UBiquitin Conjugating enzyme (ubc-6) in Caenorhabditis elegans

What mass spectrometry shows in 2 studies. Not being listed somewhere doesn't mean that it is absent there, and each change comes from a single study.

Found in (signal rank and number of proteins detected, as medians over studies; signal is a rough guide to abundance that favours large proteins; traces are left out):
young adult [#1900 of 5400 (1 study)]

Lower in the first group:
UV-B (60 mJ/cm2, 6 h) vs mock treatment, in whole L1 larvae of Caenorhabditis elegans (wild type N2): 2× (n=5)
UV-B (60 mJ/cm2, 6 h) vs mock treatment, in whole L1 larvae of Caenorhabditis elegans lin-52(n771) mutants: 1.8× (n=5)